== Sus scrofa Activating transcription factor 7 interacting protein (ATF7IP) [A0A286ZST1] ==

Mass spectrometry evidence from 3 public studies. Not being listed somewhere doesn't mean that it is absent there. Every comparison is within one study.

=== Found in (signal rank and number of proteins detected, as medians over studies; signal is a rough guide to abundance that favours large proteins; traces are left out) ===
- pancreas [#2400 of 6000 (1 study)]
- granulosa cells [#2000 of 3100 (1 study)]
- pancreatic ductal organoids [#4200 of 8300 (1 study)]